**Arabidopsis thaliana At5g37980 (Enoyl reductase (ER) domain-containing protein)**

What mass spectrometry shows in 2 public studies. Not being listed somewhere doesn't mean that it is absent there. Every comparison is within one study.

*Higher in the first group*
• Arabidopsis thaliana Col-0 plants | nitrogen starvation vs control with nitrogen | quantified only in nitrogen starvation (n=4)
• Arabidopsis thaliana plants | nitrogen starvation vs control with nitrogen, in atg5 knockout | quantified only in atg5 N starvation (n=4)
• Arabidopsis thaliana plants | nitrogen starvation vs control with nitrogen, in atg7 knockout | quantified only in atg7 N starvation (n=4)
• Arabidopsis thaliana plants | nitrogen starvation vs control with nitrogen, in atg8 nine-gene mutant | quantified only in atg8 N starvation (n=4)

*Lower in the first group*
• roots of 11-day-old Arabidopsis thaliana seedlings | 10 mM KNO3 vs 1 mM KNO3, in Col-0 wild type | 7.2x (n=4)